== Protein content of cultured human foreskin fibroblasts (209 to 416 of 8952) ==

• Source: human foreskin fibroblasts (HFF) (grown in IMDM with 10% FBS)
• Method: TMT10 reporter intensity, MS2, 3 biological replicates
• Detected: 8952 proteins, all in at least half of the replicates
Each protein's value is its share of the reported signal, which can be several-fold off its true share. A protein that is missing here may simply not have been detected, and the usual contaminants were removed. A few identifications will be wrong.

209. MYL12A/MYL12B Myosin regulatory light chain 12A [0.06%]
210. RPL4 Large ribosomal subunit protein uL4 [0.06%]
211. PLIN3 Perilipin-3 [0.059%]
212. CCN1 CCN family member 1 [0.059%]
213. RPS2 Small ribosomal subunit protein uS5 [0.059%]
214. EHD2 EH domain-containing protein 2 [0.059%]
215. CCT6A T-complex protein 1 subunit zeta [0.059%]
216. HADHA Trifunctional enzyme subunit alpha, mitochondrial [0.059%]
217. GANAB Neutral alpha-glucosidase AB [0.059%]
218. GOLGA3 Golgin subfamily A member 3 [0.059%]
219. KLC1 Kinesin light chain 1 [0.059%]
220. CAD Multifunctional protein CAD [0.058%]
221. UGGT1 UDP-glucose:glycoprotein glucosyltransferase 1 [0.058%]
222. PPP1R12A Protein phosphatase 1 regulatory subunit 12A [0.058%]
223. MTHFD1 C-1-tetrahydrofolate synthase, cytoplasmic [0.058%]
224. MARCKS Myristoylated alanine-rich C-kinase substrate [0.058%]
225. COL6A2 Collagen alpha-2(VI) chain [0.058%]
226. EEF1G Elongation factor 1-gamma [0.057%]
227. IARS1 Isoleucine--tRNA ligase, cytoplasmic [0.057%]
228. HSPA1B/HSPA1A Heat shock 70 kDa protein 1B [0.057%]
229. GSTP1 Glutathione S-transferase P [0.057%]
230. HSPH1 Heat shock protein 105 kDa [0.057%]
231. USP9X Ubiquitin carboxyl-terminal hydrolase 9X [0.057%]
232. HERC4 Probable E3 ubiquitin-protein ligase HERC4 [0.057%]
233. CTNNA1 Catenin alpha-1 [0.056%]
234. TAGLN2 Transgelin-2 [0.056%]
235. SERPINB2 Plasminogen activator inhibitor 2 [0.056%]
236. ITGA6 Integrin alpha-6 [0.056%]
237. RARS1 Arginine--tRNA ligase, cytoplasmic [0.056%]
238. XRCC6 X-ray repair cross-complementing protein 6 [0.056%]
239. PALM2AKAP2 PALM2-AKAP2 fusion protein [0.056%]
240. CTTN Src substrate cortactin [0.056%]
241. YARS1 Tyrosine--tRNA ligase, cytoplasmic [0.056%]
242. TCOF1 Treacle protein [0.056%]
243. TOP2B DNA topoisomerase 2-beta [0.056%]
244. MDN1 Midasin [0.056%]
245. AP3B1 AP-3 complex subunit beta-1 [0.056%]
246. PITRM1 Presequence protease, mitochondrial [0.055%]
247. DBN1 Drebrin [0.055%]
248. NAA15 N-alpha-acetyltransferase 15, NatA auxiliary subunit [0.055%]
249. IPO5 Importin-5 [0.055%]
250. IMMT MICOS complex subunit MIC60 [0.055%]
251. PA2G4 Proliferation-associated protein 2G4 [0.055%]
252. VDAC1 Non-selective voltage-gated ion channel VDAC1 [0.055%]
253. TGFBI Transforming growth factor-beta-induced protein ig-h3 [0.055%]
254. TCP1 T-complex protein 1 subunit alpha [0.055%]
255. PCBP1 Poly(rC)-binding protein 1 [0.055%]
256. SRPRA Signal recognition particle receptor subunit alpha [0.055%]
257. NSF Vesicle-fusing ATPase [0.054%]
258. ARPC2 Actin-related protein 2/3 complex subunit 2 [0.054%]
259. CAPN2 Calpain-2 catalytic subunit [0.054%]
260. RACK1 Small ribosomal subunit protein RACK1 [0.054%]
261. RPL7 Large ribosomal subunit protein uL30 [0.054%]
262. ALDH1L2 Mitochondrial 10-formyltetrahydrofolate dehydrogenase [0.054%]
263. ITGA2 Integrin alpha-2 [0.054%]
264. DNAJC13 DnaJ homolog subfamily C member 13 [0.054%]
265. GLG1 Golgi apparatus protein 1 [0.054%]
266. ANXA4 Annexin A4 [0.054%]
267. ATIC Bifunctional purine biosynthesis protein ATIC [0.053%]
268. DARS1 Aspartate--tRNA ligase, cytoplasmic [0.053%]
269. CD109 CD109 antigen [0.053%]
270. EHD1 EH domain-containing protein 1 [0.053%]
271. LMNB1 Lamin-B1 [0.053%]
272. HSPB1 Heat shock protein beta-1 [0.053%]
273. PRRC2C Protein PRRC2C [0.053%]
274. UGDH UDP-glucose 6-dehydrogenase [0.053%]
275. EIF5B Eukaryotic translation initiation factor 5B [0.053%]
276. NASP Nuclear autoantigenic sperm protein [0.053%]
277. CHD4 Chromodomain-helicase-DNA-binding protein 4 [0.053%]
278. EIF3C Eukaryotic translation initiation factor 3 subunit C [0.052%]
279. PSMD1 26S proteasome non-ATPase regulatory subunit 1 [0.052%]
280. ROCK1 Rho-associated protein kinase 1 [0.052%]
281. SEPTIN11 Septin-11 [0.052%]
282. RPS3A Small ribosomal subunit protein eS1 [0.052%]
283. SMC2 Structural maintenance of chromosomes protein 2 [0.052%]
284. PPP2R1A Serine/threonine-protein phosphatase 2A 65 kDa regulatory subunit A alpha isoform [0.052%]
285. GMPS GMP synthase [glutamine-hydrolyzing] [0.052%]
286. HNRNPK Heterogeneous nuclear ribonucleoprotein K [0.052%]
287. TRIM28 Transcription intermediary factor 1-beta [0.052%]
288. PARP1 Poly [ADP-ribose] polymerase 1 [0.052%]
289. UBA6 Ubiquitin-like modifier-activating enzyme 6 [0.052%]
290. DNMT1 DNA (cytosine-5)-methyltransferase 1 [0.052%]
291. DDX5 Probable ATP-dependent RNA helicase DDX5 [0.052%]
292. RPS3 Small ribosomal subunit protein uS3 [0.052%]
293. P4HA1 Prolyl 4-hydroxylase subunit alpha-1 [0.052%]
294. SF3B1 Splicing factor 3B subunit 1 [0.051%]
295. TNKS1BP1 182 kDa tankyrase-1-binding protein [0.051%]
296. KPNB1 Importin subunit beta-1 [0.051%]
297. FBN2 Fibrillin-2 [0.051%]
298. RPL6 Large ribosomal subunit protein eL6 [0.051%]
299. ERC1 ELKS/Rab6-interacting/CAST family member 1 [0.051%]
300. TXNRD1 Thioredoxin reductase 1, cytoplasmic [0.051%]
301. CCT3 T-complex protein 1 subunit gamma [0.051%]
302. TJP1 Zona occludens protein 1 [0.051%]
303. SYNE2 Nesprin-2 [0.051%]
304. KHSRP Far upstream element-binding protein 2 [0.05%]
305. USO1 General vesicular transport factor p115 [0.05%]
306. DDB1 DNA damage-binding protein 1 [0.05%]
307. SMC3 Structural maintenance of chromosomes protein 3 [0.049%]
308. RPS4X Small ribosomal subunit protein eS4, X isoform [0.049%]
309. CSRP1 Cysteine and glycine-rich protein 1 [0.049%]
310. BCAP31 B-cell receptor-associated protein 31 [0.049%]
311. AP2A1 AP-2 complex subunit alpha-1 [0.049%]
312. CAND1 Cullin-associated NEDD8-dissociated protein 1 [0.049%]
313. PSMC1 26S proteasome regulatory subunit 4 [0.049%]
314. RECQL ATP-dependent DNA helicase Q1 [0.049%]
315. PALLD Palladin [0.049%]
316. FLII Protein flightless-1 homolog [0.049%]
317. CCT4 T-complex protein 1 subunit delta [0.049%]
318. PDCD11 Protein RRP5 homolog [0.049%]
319. RPL5 Large ribosomal subunit protein uL18 [0.049%]
320. UBAP2L Ubiquitin-associated protein 2-like [0.049%]
321. SLC25A5 ADP/ATP translocase 2 [0.049%]
322. HNRNPL Heterogeneous nuclear ribonucleoprotein L [0.048%]
323. TPD52L2 Tumor protein D54 [0.048%]
324. KRT18 Keratin, type I cytoskeletal 18 [0.048%]
325. EIF4G2 Eukaryotic translation initiation factor 4 gamma 2 [0.048%]
326. NT5E 5'-nucleotidase [0.048%]
327. SQOR Sulfide:quinone oxidoreductase, mitochondrial [0.048%]
328. RAI14 Ankycorbin [0.048%]
329. NCKAP1 Nck-associated protein 1 [0.048%]
330. ZYX Zyxin [0.048%]
331. MATR3 Matrin-3 [0.048%]
332. SRRM2 Serine/arginine repetitive matrix protein 2 [0.048%]
333. GPI Glucose-6-phosphate isomerase [0.048%]
334. IFI16 Gamma-interferon-inducible protein 16 [0.048%]
335. USP5 Ubiquitin carboxyl-terminal hydrolase 5 [0.048%]
336. LASP1 LIM and SH3 domain protein 1 [0.047%]
337. BZW1 eIF5-mimic protein 2 [0.047%]
338. GTF2I General transcription factor II-I [0.047%]
339. NOMO2 BOS complex subunit NOMO2 [0.047%]
340. PRKCSH Glucosidase 2 subunit beta [0.047%]
341. ACACA Acetyl-CoA carboxylase 1 [0.047%]
342. OPTN Optineurin [0.047%]
343. TALDO1 Transaldolase [0.047%]
344. SMC4 Structural maintenance of chromosomes protein 4 [0.046%]
345. KRT8 Keratin, type II cytoskeletal 8 [0.046%]
346. TPP2 Tripeptidyl-peptidase 2 [0.046%]
347. ARCN1 Coatomer subunit delta [0.046%]
348. SLC25A3 Solute carrier family 25 member 3 [0.046%]
349. SF3B3 Splicing factor 3B subunit 3 [0.046%]
350. SLK STE20-like serine/threonine-protein kinase [0.046%]
351. RPS5 Small ribosomal subunit protein uS7 [0.046%]
352. TPM2 Beta tropomyosin isoform [0.045%]
353. UAP1 UDP-N-acetylhexosamine pyrophosphorylase [0.045%]
354. ACO2 Aconitate hydratase, mitochondrial [0.045%]
355. RTN4 Reticulon-4 [0.045%]
356. LMCD1 LIM and cysteine-rich domains protein 1 [0.045%]
357. UPF1 Regulator of nonsense transcripts 1 [0.045%]
358. DNM2 Dynamin-2 [0.045%]
359. TNPO1 Transportin-1 [0.045%]
360. HNRNPA3 Heterogeneous nuclear ribonucleoprotein A3 [0.045%]
361. RPL8 Large ribosomal subunit protein uL2 [0.044%]
362. ACADVL Very long-chain specific acyl-CoA dehydrogenase, mitochondrial [0.044%]
363. XPO1 Exportin-1 [0.044%]
364. TARS1 Threonine--tRNA ligase 1, cytoplasmic [0.044%]
365. ASCC3 Activating signal cointegrator 1 complex subunit 3 [0.044%]
366. IKBIP Inhibitor of nuclear factor kappa-B kinase-interacting protein [0.044%]
367. CSE1L Exportin-2 [0.044%]
368. AHCY Adenosylhomocysteinase [0.044%]
369. EGFR Epidermal growth factor receptor [0.044%]
370. SMCHD1 Structural maintenance of chromosomes flexible hinge domain-containing protein 1 [0.044%]
371. SEPTIN7 Septin-7 [0.044%]
372. PTBP1 Polypyrimidine tract-binding protein 1 [0.044%]
373. EIF4B Eukaryotic translation initiation factor 4B [0.044%]
374. PDS5A Sister chromatid cohesion protein PDS5 homolog A [0.044%]
375. SPAG9 C-Jun-amino-terminal kinase-interacting protein 4 [0.044%]
376. ECPAS Proteasome adapter and scaffold protein ECM29 [0.043%]
377. TPM4 Tropomyosin alpha-4 chain [0.043%]
378. NUDC Nuclear migration protein nudC [0.043%]
379. PSMA1 Proteasome subunit alpha type-1 [0.043%]
380. ADAR Double-stranded RNA-specific adenosine deaminase [0.043%]
381. QARS1 Glutamine--tRNA ligase [0.043%]
382. DPYSL3 Dihydropyrimidinase-related protein 3 [0.043%]
383. EIF3B Eukaryotic translation initiation factor 3 subunit B [0.043%]
384. HNRNPA1/HNRNPA1L2/HNRNPA1L3 Heterogeneous nuclear ribonucleoprotein A1 [0.043%]
385. HIP1 Huntingtin-interacting protein 1 [0.043%]
386. RPL10A Large ribosomal subunit protein uL1 [0.043%]
387. DDX1 ATP-dependent RNA helicase DDX1 [0.043%]
388. HSD17B4 Peroxisomal multifunctional enzyme type 2 [0.043%]
389. CCT7 T-complex protein 1 subunit eta [0.043%]
390. SSB Lupus La protein [0.043%]
391. ACTR3 Actin-related protein 3 [0.043%]
392. ALDH7A1 Alpha-aminoadipic semialdehyde dehydrogenase [0.043%]
393. PAK2 Serine/threonine-protein kinase PAK 2 [0.043%]
394. WARS1 Tryptophan--tRNA ligase, cytoplasmic [0.043%]
395. MYO5A Unconventional myosin-Va [0.043%]
396. CLIC1 Chloride intracellular channel protein 1 [0.043%]
397. VARS1 Valine--tRNA ligase [0.043%]
398. DPP4 Dipeptidyl peptidase 4 [0.043%]
399. TOP1 DNA topoisomerase 1 [0.043%]
400. CLIC4 Chloride intracellular channel protein 4 [0.043%]
401. LRRFIP1 Leucine-rich repeat flightless-interacting protein 1 [0.043%]
402. PYGL Glycogen phosphorylase, liver form [0.042%]
403. LAP3 Cytosol aminopeptidase [0.042%]
404. PLOD3 Multifunctional procollagen lysine hydroxylase and glycosyltransferase LH3 [0.042%]
405. CNOT1 CCR4-NOT transcription complex subunit 1 [0.042%]
406. RANGAP1 Ran GTPase-activating protein 1 [0.042%]
407. FKBP4 Peptidyl-prolyl cis-trans isomerase FKBP4 [0.042%]
408. GBF1 Golgi-specific brefeldin A-resistance guanine nucleotide exchange factor 1 [0.042%]
409. FKBP9 Peptidyl-prolyl cis-trans isomerase FKBP9 [0.042%]
410. MYO9B Unconventional myosin-IXb [0.042%]
411. CUL4B Cullin-4B [0.042%]
412. TUFM Elongation factor Tu, mitochondrial [0.042%]
413. GALNT2 Polypeptide N-acetylgalactosaminyltransferase 2 [0.042%]
414. SMARCA5 SWI/SNF-related matrix-associated actin-dependent regulator of chromatin subfamily A member 5 [0.042%]
415. ALCAM CD166 antigen [0.042%]
416. YWHAQ 14-3-3 protein theta [0.042%]